Plasmodium falciparum FP3, Falcipain-3

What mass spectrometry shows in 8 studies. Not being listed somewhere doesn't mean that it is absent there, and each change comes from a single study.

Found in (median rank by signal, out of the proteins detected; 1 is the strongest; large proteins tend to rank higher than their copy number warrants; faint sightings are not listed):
asexual blood stage (Plasmodium falciparum with Homo sapiens); #380 of 5900 (1 study)
ookinetes; #340 of 1400 (1 study)
cultured cells; #620 of 3800 (2 studies, 510 to 730)
stage V gametocytes; #560 of 2300 (1 study)
gametocytes; #680 of 3300 (2 studies, 490 to 870)

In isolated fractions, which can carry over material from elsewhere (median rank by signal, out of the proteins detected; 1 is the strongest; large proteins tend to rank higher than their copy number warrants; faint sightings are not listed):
gametocytes, 35-45% sucrose fraction; #460 of 1700 (1 study)

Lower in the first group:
Plasmodium falciparum gametocytes in cultured human red blood cells; GD1 knockout vs wild type, day 5: 1.5-fold (n=5)

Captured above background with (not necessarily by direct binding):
probe pull-downs from saponin-freed Plasmodium falciparum 3D7 blood-stage parasites; probe 1590 pull-down vs DMSO control: quantified only in probe 1590 (n=3)